Title: Amino acids and biogenic amines in fasting blood plasma of healthy children and adolescents

Fasting plasma was collected from children and adolescents of normal weight whose livers showed no fat on ultrasound. They served as healthy controls in a study of pediatric nonalcoholic fatty liver disease (NAFLD). Amino acids, creatinine and biogenic amines were measured by targeted LC-MS after phenyl isothiocyanate derivatization, with calibration against standards.

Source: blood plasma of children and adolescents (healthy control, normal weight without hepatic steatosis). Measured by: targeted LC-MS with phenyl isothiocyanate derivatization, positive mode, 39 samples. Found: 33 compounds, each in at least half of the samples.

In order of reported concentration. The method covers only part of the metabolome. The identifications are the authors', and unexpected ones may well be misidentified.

• Glutamine
• Alanine
• Glycine
• Valine
• Leucine or Isoleucine
• Proline
• Lysine
• Threonine
• Serine
• Arginine
• Histidine
• Tyrosine
• Tryptophan
• Phenylalanine
• Creatinine
• Taurine
• Asparagine
• Ornithine
• Methionine
• Glutamic acid
• Citrulline
• trans-4-Hydroxyproline
• Sarcosine
• Kynurenine
• Aspartic acid
• Methionine sulfoxide
• ADMA
• SDMA
• Spermidine
• Spermine
• Dihydroxyphenylalanine
• Putrescine
• Serotonin

Glutamine, alanine and glycine head the list, as expected for circulating amino acids, with the branched-chain amino acids close behind. Polyamines, serotonin and DOPA sit at the bottom at trace levels. Serotonin in plasma is largely released from platelets, so its value depends on how the blood was handled.